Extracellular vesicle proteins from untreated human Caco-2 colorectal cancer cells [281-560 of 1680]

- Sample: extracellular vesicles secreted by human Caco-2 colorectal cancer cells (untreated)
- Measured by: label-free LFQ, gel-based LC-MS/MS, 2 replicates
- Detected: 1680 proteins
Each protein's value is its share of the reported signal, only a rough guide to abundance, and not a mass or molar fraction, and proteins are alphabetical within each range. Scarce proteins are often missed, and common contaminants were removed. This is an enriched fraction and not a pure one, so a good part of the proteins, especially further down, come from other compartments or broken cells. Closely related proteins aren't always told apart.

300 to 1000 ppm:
ACLY (ATP-citrate synthase): known location: cytoplasm and cytosol; ACTN1 (Alpha-actinin-1): known location: cytoplasm and cytoskeleton; ACTR2 (Actin-related protein 2): known location: cytoplasm and cytoskeleton; ADAM9 (Disintegrin and metalloproteinase domain-containing protein 9): known location: cell membrane and secreted; AGR2 (Anterior gradient protein 2 homolog): known location: secreted and endoplasmic reticulum; AKR1C3 (Aldo-keto reductase family 1 member C3): known location: cytoplasm; ALDOC (Fructose-bisphosphate aldolase C); AMOTL1 (Angiomotin-like protein 1): known location: cell junction and tight junction; ANXA7 (Annexin A7); APOD (Apolipoprotein D): known location: secreted; ARF1/ARF3 (ADP-ribosylation factor 1): known location: Golgi and synapse; ARL8B (ADP-ribosylation factor-like protein 8B): known location: late endosome membrane and lysosome; ARPC3 (Actin-related protein 2/3 complex subunit 3): known location: cytoplasm and cytoskeleton; ASS1 (Argininosuccinate synthase): known location: cytoplasm and cytosol; ATP11A (Phospholipid-transporting ATPase IH): known location: cell membrane and early endosome.
ATP6V1A (V-type proton ATPase catalytic subunit A): known location: cytoplasm and cytosol; ATP6V1B2 (V-type proton ATPase subunit B, brain isoform): known location: apical cell membrane and melanosome; CAB39 (Calcium-binding protein 39): known location: cytoplasm; CAND1/CAND2 (Cullin-associated NEDD8-dissociated protein 1): known location: cytoplasm and nucleus; CAPZA2 (F-actin-capping protein subunit alpha-2); CDK1 (Cyclin-dependent kinase 1): known location: nucleus and cytoplasm; CEACAM1/CEACAM8 (Cell adhesion molecule CEACAM1): known location: cell membrane and lateral cell membrane; CLIC4/CLIC2 (Chloride intracellular channel protein 4): known location: cytoplasm and cytoskeleton; COPB1 (Coatomer subunit beta): known location: cytoplasm and Golgi; COPB2 (Coatomer subunit beta'): known location: cytoplasm and cytosol; COPG1 (Coatomer subunit gamma-1): known location: cytoplasm and Golgi; CPNE1 (Copine-1): known location: nucleus and cytoplasm; CTSA (Lysosomal protective protein): known location: lysosome; DDB1 (DNA damage-binding protein 1): known location: cytoplasm and nucleus; DDX39B (Spliceosome RNA helicase DDX39B): known location: nucleus and cytoplasm.
DDX3X/DDX3Y/DDX4 (ATP-dependent RNA helicase DDX3X): known location: cell membrane and nucleus; DKK1/DKK2 (Dickkopf-related protein 1): known location: secreted; DNAJA1 (DnaJ homolog subfamily A member 1): known location: membrane and cytoplasm; DNAJA2 (DnaJ homolog subfamily A member 2): known location: membrane; DSTN (Destrin); EEA1 (Early endosome antigen 1): known location: cytoplasm and early endosome membrane; EPHA2 (Ephrin type-A receptor 2): known location: cell membrane and cell projection; EPS8 (Epidermal growth factor receptor kinase substrate 8): known location: cytoplasm and cell cortex; ERP44 (Endoplasmic reticulum resident protein 44): known location: endoplasmic reticulum; FABP1 (Fatty acid-binding protein, liver): known location: cytoplasm; FAM151A (Protein FAM151A): known location: membrane; FAT1 (Protocadherin Fat 1): known location: cell membrane and nucleus; FBLN1 (Fibulin-1): known location: secreted and extracellular space; FLNC (Filamin-C): known location: cytoplasm and membrane; G6PD (Glucose-6-phosphate 1-dehydrogenase): known location: cytoplasm and cytosol.
GCN1 (Stalled ribosome sensor GCN1): known location: cytoplasm; GGT1/GGT3P/GGT2P/… (Glutathione hydrolase 1 proenzyme): known location: cell membrane; GNA13 (Guanine nucleotide-binding protein subunit alpha-13): known location: cell membrane and melanosome; GNAI2/GNAT1/GNAT2/… (Guanine nucleotide-binding protein G(i) subunit alpha-2): known location: cytoplasm and cytoskeleton; GPRC5A (Retinoic acid-induced protein 3): known location: cell membrane and cytoplasmic vesicle membrane; GSN/DNAI7 (Gelsolin): known location: cytoplasm and cytoskeleton; H1-0 (Histone H1.0): known location: nucleus and chromosome; HNRNPA1 (Heterogeneous nuclear ribonucleoprotein A1): known location: nucleus and cytoplasm; HNRNPC/HNRNPCL1 (Heterogeneous nuclear ribonucleoproteins C1/C2): known location: nucleus; HNRNPH1 (Heterogeneous nuclear ribonucleoprotein H): known location: nucleus and nucleoplasm; HSD17B4 (Peroxisomal multifunctional enzyme type 2): known location: peroxisome; HSPA4 (Heat shock 70 kDa protein 4): known location: cytoplasm; HSPE1 (10 kDa heat shock protein, mitochondrial): known location: mitochondrion; HSPH1 (Heat shock protein 105 kDa): known location: cytoplasm; ICAM1 (Intercellular adhesion molecule 1): known location: membrane.
IFNGR1 (Interferon gamma receptor 1): known location: cell membrane; IGF2BP1 (Insulin-like growth factor 2 mRNA-binding protein 1): known location: nucleus and cytoplasm; KIDINS220 (Kinase D-interacting substrate of 220 kDa): known location: membrane and late endosome; LAMC2 (Laminin subunit gamma-2): known location: secreted and extracellular space; LMNA (Prelamin-A/C): known location: nucleus and nucleoplasm; LRP1 (Prolow-density lipoprotein receptor-related protein 1): known location: cell membrane and membrane; M6PR (Cation-dependent mannose-6-phosphate receptor): known location: lysosome; MACROH2A1 (Core histone macro-H2A.1): known location: nucleus and chromosome; MATR3 (Matrin-3): known location: nucleus; MRTFA (Myocardin-related transcription factor A): known location: cytoplasm and nucleus; MYO1E/MYO1F (Unconventional myosin-Ie): known location: cytoplasm and cytoskeleton; NCL (Nucleolin): known location: nucleus and nucleolus; NCSTN (Nicastrin): known location: membrane and cytoplasmic vesicle membrane; NDRG1 (Protein NDRG1): known location: cytoplasm and cytosol; NEU1 (Sialidase-1): known location: lysosome and cell membrane.
NME2 (Nucleoside diphosphate kinase B): known location: cytoplasm and cell projection; NPC2 (NPC intracellular cholesterol transporter 2): known location: secreted and endoplasmic reticulum; NPEPPS/NPEPPSL1 (Puromycin-sensitive aminopeptidase): known location: cytoplasm and cytosol; NPM1 (Nucleophosmin): known location: nucleus and nucleolus; P4HB (Protein disulfide-isomerase): known location: endoplasmic reticulum and melanosome; PA2G4 (Proliferation-associated protein 2G4): known location: cytoplasm and nucleus; PACSIN2 (Protein kinase C and casein kinase substrate in neurons protein 2): known location: cytoplasm and cytoskeleton; PAICS (Bifunctional phosphoribosylaminoimidazole carboxylase/phosphoribosylaminoimidazole succinocarboxamide synthetase); PALS1 (Protein PALS1): known location: Golgi and cell membrane; PARP1 (Poly [ADP-ribose] polymerase 1): known location: chromosome and nucleus; PDCD6 (Programmed cell death protein 6): known location: endoplasmic reticulum and cytoplasmic vesicle; PDIA6 (Protein disulfide-isomerase A6): known location: endoplasmic reticulum and cell membrane; PEBP1 (Phosphatidylethanolamine-binding protein 1): known location: cytoplasm; PFN1 (Profilin-1): known location: cytoplasm and cytoskeleton; PI4K2A (Phosphatidylinositol 4-kinase type 2-alpha): known location: Golgi and membrane raft.
PI4KA/PI4KAP2/PI4KAP1 (Phosphatidylinositol 4-kinase alpha): known location: cytoplasm and cell membrane; PKP2 (Plakophilin-2): known location: nucleus and cell junction; PLEC (Plectin): known location: cytoplasm and cytoskeleton; PLSCR1 (Phospholipid scramblase 1): known location: cell membrane and nucleus; POTEE/POTEKP (POTE ankyrin domain family member E); PPP2R1A (Serine/threonine-protein phosphatase 2A 65 kDa regulatory subunit A alpha isoform): known location: cytoplasm and nucleus; PRDX2 (Peroxiredoxin-2): known location: cytoplasm; PRKAR2A/PRKAR2B (cAMP-dependent protein kinase type II-alpha regulatory subunit): known location: cytoplasm and cell membrane; PRPF8 (Pre-mRNA-processing-splicing factor 8): known location: nucleus; PSMC2 (26S proteasome regulatory subunit 7): known location: cytoplasm; PTGFRN (Prostaglandin F2 receptor negative regulator): known location: endoplasmic reticulum and Golgi; PTTG1IP (Pituitary tumor-transforming gene 1 protein-interacting protein): known location: membrane and cytoplasm; RAB10/RAB15 (Ras-related protein Rab-10): known location: cytoplasmic vesicle membrane and Golgi; RAB1B/RAB1C (Ras-related protein Rab-1B): known location: cytoplasm and membrane; RAB22A/RAB31 (Ras-related protein Rab-22A): known location: endosome membrane and cell membrane.
RAB5C (Ras-related protein Rab-5C): known location: cell membrane and early endosome membrane; RAD50 (DNA repair protein RAD50): known location: nucleus and chromosome; RALB (Ras-related protein Ral-B): known location: cell membrane and midbody; RAP2B (Ras-related protein Rap-2b): known location: recycling endosome membrane; RNH1 (Ribonuclease inhibitor): known location: cytoplasm and nucleus; RPL3/RPL3L (Large ribosomal subunit protein uL3): known location: nucleus and nucleolus; RPS16 (Small ribosomal subunit protein uS9): known location: cytoplasm and nucleus; RPS18 (Small ribosomal subunit protein uS13): known location: cytoplasm; RPS2 (Small ribosomal subunit protein uS5): known location: cytoplasm and nucleus; RPS3A (Small ribosomal subunit protein eS1): known location: cytoplasm and nucleus; RPS4X (Small ribosomal subunit protein eS4, X isoform): known location: cytoplasm and nucleus; RPS8 (Small ribosomal subunit protein eS8): known location: cytoplasm and membrane; RRBP1 (Ribosome-binding protein 1): known location: endoplasmic reticulum; RTN4 (Reticulon-4): known location: endoplasmic reticulum and cell membrane; RUVBL1 (RuvB-like 1): known location: nucleus and nucleoplasm.
RUVBL2 (RuvB-like 2): known location: nucleus and nucleoplasm; S100A11 (Protein S100-A11): known location: cytoplasm and nucleus; SERINC1 (Serine incorporator 1): known location: endoplasmic reticulum; SH3GL1/SH3GL2 (Endophilin-A2): known location: cytoplasm and early endosome membrane; SLC12A2/SLC12A1 (Solute carrier family 12 member 2): known location: basolateral cell membrane; SLC39A14 (Metal cation symporter ZIP14): known location: cell membrane and apical cell membrane; SLC44A1 (Choline transporter-like protein 1): known location: cell membrane and mitochondrion; SLC44A2 (Choline transporter-like protein 2): known location: cell membrane and mitochondrion; SLC46A1 (Proton-coupled folate transporter): known location: cell membrane and apical cell membrane; SMPDL3B (Acid sphingomyelinase-like phosphodiesterase 3b): known location: secreted and cell membrane; SND1 (Staphylococcal nuclease domain-containing protein 1): known location: cytoplasm and nucleus; SNRNP200 (U5 small nuclear ribonucleoprotein 200 kDa helicase): known location: nucleus; SNX6 (Sorting nexin-6): known location: early endosome and early endosome membrane; SPAST (Spastin): known location: membrane and endoplasmic reticulum; SPINK1 (Serine protease inhibitor Kazal-type 1): known location: secreted.
SPINT2 (Kunitz-type protease inhibitor 2): known location: cell membrane and cytoplasm; STAM (Signal transducing adapter molecule 1): known location: cytoplasm and early endosome membrane; SULT1A1 (Sulfotransferase 1A1): known location: cytoplasm; TALDO1 (Transaldolase): known location: nucleus and cytoplasm; TARS1/TARS2 (Threonine--tRNA ligase 1, cytoplasmic): known location: cytoplasm; TFG (Protein TFG): known location: endoplasmic reticulum; TGM2/TGM5 (Protein-glutamine gamma-glutamyltransferase 2): known location: cytoplasm and cytosol; TLN1 (Talin-1): known location: cell projection and ruffle membrane; TOP1/TOP1MT (DNA topoisomerase 1): known location: nucleus and nucleolus; TSPAN6 (Tetraspanin-6): known location: membrane; TWF1 (Twinfilin-1): known location: cytoplasm and cytoskeleton; UBE2V1 (Ubiquitin-conjugating enzyme E2 variant 1): known location: nucleus; UGDH (UDP-glucose 6-dehydrogenase); UGP2 (UTP--glucose-1-phosphate uridylyltransferase): known location: cytoplasm; USP8 (Ubiquitin carboxyl-terminal hydrolase 8): known location: cytoplasm and nucleus.
VAT1 (Synaptic vesicle membrane protein VAT-1 homolog): known location: cytoplasm and mitochondrion; XPNPEP2 (Xaa-Pro aminopeptidase 2): known location: cell membrane; XRCC5 (X-ray repair cross-complementing protein 5): known location: nucleus and nucleolus; XRCC6 (X-ray repair cross-complementing protein 6): known location: nucleus and chromosome; YWHAG (14-3-3 protein gamma): known location: cytoplasm and cytosol.

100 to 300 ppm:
ABCB6 (ATP-binding cassette sub-family B member 6): known location: cell membrane and mitochondrion; ACAT2 (Acetyl-CoA acetyltransferase, cytosolic): known location: cytoplasm and cytosol; ACY1 (Aminoacylase-1): known location: cytoplasm; ALPG (Alkaline phosphatase, germ cell type): known location: cell membrane; ALPI (Intestinal-type alkaline phosphatase): known location: cell membrane; AP1B1 (AP-1 complex subunit beta-1): known location: Golgi and cytoplasmic vesicle; APRT (Adenine phosphoribosyltransferase): known location: cytoplasm; ARCN1 (Coatomer subunit delta): known location: cytoplasm and Golgi; ARPC1B (Actin-related protein 2/3 complex subunit 1B): known location: cytoplasm and cytoskeleton; ATP6V0A1 (V-type proton ATPase 116 kDa subunit a 1): known location: cytoplasmic vesicle and clathrin-coated vesicle membrane; BLVRB (Flavin reductase (NADPH)): known location: cytoplasm; CAMK2D (Calcium/calmodulin-dependent protein kinase type II subunit delta): known location: cell membrane and sarcolemma; CAP1/CAP2 (Adenylyl cyclase-associated protein 1): known location: cell membrane; CASK (Peripheral plasma membrane protein CASK): known location: nucleus and cytoplasm; CBR1 (Carbonyl reductase [NADPH] 1): known location: cytoplasm; CD46 (Membrane cofactor protein): known location: cytoplasmic vesicle and secretory vesicle; CD81 (CD81 antigen): known location: cell membrane and basolateral cell membrane; CEACAM6 (Cell adhesion molecule CEACAM6): known location: cell membrane and apical cell membrane; CES1/CES1P1 (Liver carboxylesterase 1): known location: endoplasmic reticulum and cytoplasm; CLRN3 (Clarin-3): known location: membrane; COL12A1 (Collagen alpha-1(XII) chain): known location: secreted and extracellular space; COL18A1 (Collagen alpha-1(XVIII) chain): known location: secreted and extracellular space; CORO1B (Coronin-1B): known location: cytoplasm and cytoskeleton; COTL1 (Coactosin-like protein): known location: cytoplasm and cytoskeleton; CTBP1 (C-terminal-binding protein 1): known location: cytoplasm and nucleus; DIAPH1 (Protein diaphanous homolog 1): known location: cell membrane and cell projection; DPP3 (Dipeptidyl peptidase 3): known location: cytoplasm and cytosol; DPYSL2 (Dihydropyrimidinase-related protein 2): known location: cytoplasm and cytosol; EFTUD2 (116 kDa U5 small nuclear ribonucleoprotein component): known location: nucleus; EGFR (Epidermal growth factor receptor): known location: cell membrane and endoplasmic reticulum.
EIF2S3/EIF2S3B (Eukaryotic translation initiation factor 2 subunit 3): known location: cytoplasm and cytosol; EIF3A (Eukaryotic translation initiation factor 3 subunit A): known location: cytoplasm; EIF4A3 (Eukaryotic initiation factor 4A-III): known location: nucleus and cytoplasm; ENTPD8 (Ectonucleoside triphosphate diphosphohydrolase 8): known location: cell membrane; FABP5/FABP5P3 (Fatty acid-binding protein 5): known location: cytoplasm and nucleus; FDPS (Farnesyl pyrophosphate synthase): known location: cytoplasm; GCNT3 (Beta-1,3-galactosyl-O-glycosyl-glycoprotein beta-1,6-N-acetylglucosaminyltransferase 3): known location: Golgi; GIPC1 (PDZ domain-containing protein GIPC1): known location: cytoplasm and membrane; GLB1/GLB1L (Beta-galactosidase): known location: lysosome and cytoplasm; GPRC5C (G-protein coupled receptor family C group 5 member C): known location: cell membrane and cytoplasmic vesicle membrane; GSTO1 (Glutathione S-transferase omega-1): known location: cytoplasm and cytosol; H2BC21/H2BC3/H2BC17/… (Histone H2B type 2-E): known location: nucleus and chromosome; HGS (Hepatocyte growth factor-regulated tyrosine kinase substrate): known location: cytoplasm and early endosome membrane; HNRNPF (Heterogeneous nuclear ribonucleoprotein F): known location: nucleus and nucleoplasm; IMPDH2 (Inosine-5'-monophosphate dehydrogenase 2): known location: cytoplasm and nucleus; IPO5 (Importin-5): known location: cytoplasm and nucleus; IPO7 (Importin-7): known location: cytoplasm and nucleus; ITCH (E3 ubiquitin-protein ligase Itchy homolog): known location: cell membrane and cytoplasm; ITGAV (Integrin alpha-V): known location: cell membrane and cell junction; LAMP2 (Lysosome-associated membrane glycoprotein 2): known location: lysosome and endosome membrane; LIN7C/LIN7A/LIN7B (Protein lin-7 homolog C): known location: cell membrane and basolateral cell membrane; LMAN2 (Vesicular integral-membrane protein VIP36): known location: endoplasmic reticulum and Golgi; LY75 (Lymphocyte antigen 75): known location: membrane; MAPRE1 (Microtubule-associated protein RP/EB family member 1): known location: cytoplasm and cytoskeleton; MCM2 (DNA replication licensing factor MCM2): known location: nucleus and chromosome; MCM7 (DNA replication licensing factor MCM7): known location: nucleus and chromosome; MDK (Midkine): known location: secreted; ME1/ME3 (NADP-dependent malic enzyme): known location: cytoplasm; MINK1 (Misshapen-like kinase 1): known location: cytoplasm and postsynaptic density; MYO1A (Unconventional myosin-Ia).
MYRF (Myelin regulatory factor): known location: endoplasmic reticulum and nucleus; NAMPT (Nicotinamide phosphoribosyltransferase): known location: nucleus and cytoplasm; NAPA (Alpha-soluble NSF attachment protein): known location: cell membrane; NECTIN2 (Nectin-2): known location: cell membrane; NUCB1 (Nucleobindin-1): known location: Golgi and cytoplasm; OLA1 (Obg-like ATPase 1): known location: cytoplasm and nucleus; PABPC1/PABPC3/PABPC5 (Polyadenylate-binding protein 1): known location: cytoplasm and stress granule; PARK7 (Parkinson disease protein 7): known location: cell membrane and cytoplasm; PCNA (Proliferating cell nuclear antigen): known location: nucleus; PDIA4 (Protein disulfide-isomerase A4): known location: endoplasmic reticulum and melanosome; PFKP (ATP-dependent 6-phosphofructokinase, platelet type): known location: cytoplasm; PGAM1/PGAM4/PGAM2 (Phosphoglycerate mutase 1); PI3 (Elafin): known location: secreted; PKP3 (Plakophilin-3): known location: nucleus and cell junction; PODXL (Podocalyxin): known location: apical cell membrane and cell projection; PPA1 (Inorganic pyrophosphatase): known location: cytoplasm; PSMC1 (26S proteasome regulatory subunit 4): known location: cytoplasm and nucleus; PSMC5 (26S proteasome regulatory subunit 8): known location: cytoplasm and nucleus; PSMC6 (26S proteasome regulatory subunit 10B): known location: cytoplasm and nucleus; PSMD11 (26S proteasome non-ATPase regulatory subunit 11): known location: nucleus and cytoplasm; PSMD6 (26S proteasome non-ATPase regulatory subunit 6); PTPRK (Receptor-type tyrosine-protein phosphatase kappa): known location: cell junction and adherens junction; PVR (Poliovirus receptor): known location: cell membrane and secreted; RAB35/RAB30/RAB37 (Ras-related protein Rab-35): known location: cell membrane and membrane; RAB6A (Ras-related protein Rab-6A): known location: Golgi and cytoplasmic vesicle; RARS1 (Arginine--tRNA ligase, cytoplasmic): known location: cytoplasm and cytosol; RNF149 (E3 ubiquitin-protein ligase RNF149): known location: membrane; RP2 (Protein XRP2): known location: cell membrane and cell projection; RPL10/RPL10L (Large ribosomal subunit protein uL16): known location: cytoplasm; RPL12 (Large ribosomal subunit protein uL11): known location: cytoplasm.
RPL14 (Large ribosomal subunit protein eL14): known location: cytoplasm; RPL18A (Large ribosomal subunit protein eL20): known location: cytoplasm; RPL5 (Large ribosomal subunit protein uL18): known location: cytoplasm and nucleus; RPLP0/RPLP0P6 (Large ribosomal subunit protein uL10): known location: nucleus and cytoplasm; RPS6 (Small ribosomal subunit protein eS6): known location: cytoplasm and nucleus; SF3B1 (Splicing factor 3B subunit 1): known location: nucleus; SF3B3 (Splicing factor 3B subunit 3): known location: nucleus; SFN (14-3-3 protein sigma): known location: cytoplasm and nucleus; SFPQ (Splicing factor, proline- and glutamine-rich): known location: nucleus and cytoplasm; SIRPA/SIRPB1/SIRPG (Tyrosine-protein phosphatase non-receptor type substrate 1): known location: membrane; SLC38A2 (Sodium-coupled neutral amino acid symporter 2): known location: cell membrane; SLCO2B1 (Solute carrier organic anion transporter family member 2B1): known location: cell membrane and basal cell membrane; SLK (STE20-like serine/threonine-protein kinase): known location: cytoplasm; SQSTM1 (Sequestosome-1): known location: cytoplasmic vesicle and autophagosome; SRC (Proto-oncogene tyrosine-protein kinase Src): known location: cell membrane and mitochondrion; STK24 (Serine/threonine-protein kinase 24): known location: cytoplasm and nucleus; STX7 (Syntaxin-7): known location: early endosome membrane; TAGLN2/TAGLN3 (Transgelin-2); TAOK3 (Serine/threonine-protein kinase TAO3): known location: cytoplasm and cell membrane; TGOLN2 (Trans-Golgi network integral membrane protein 2): known location: cell membrane and Golgi; TJP1 (Tight junction protein 1): known location: cell membrane and cell junction; TM9SF2 (Transmembrane 9 superfamily member 2): known location: endosome membrane and Golgi; TMBIM1 (Protein lifeguard 3): known location: membrane and lysosome; TMEM106B (Transmembrane protein 106B): known location: late endosome membrane and lysosome; TMEM30A (Cell cycle control protein 50A): known location: membrane and cell membrane; TMEM59 (Transmembrane protein 59): known location: late endosome membrane and lysosome; TNPO1 (Transportin-1): known location: cytoplasm and nucleus; TSPAN13/TSPAN31 (Tetraspanin-13): known location: membrane; TXN (Thioredoxin): known location: nucleus and cytoplasm; UBE2N (Ubiquitin-conjugating enzyme E2 N): known location: nucleus and cytoplasm.
USP5 (Ubiquitin carboxyl-terminal hydrolase 5): known location: cytoplasm and stress granule; USP9X (Ubiquitin carboxyl-terminal hydrolase 9X): known location: cytoplasm and cytosol; VPS28 (Vacuolar protein sorting-associated protein 28 homolog): known location: cell membrane and late endosome membrane; VPS37B (Vacuolar protein sorting-associated protein 37B): known location: late endosome membrane; YWHAH (14-3-3 protein eta).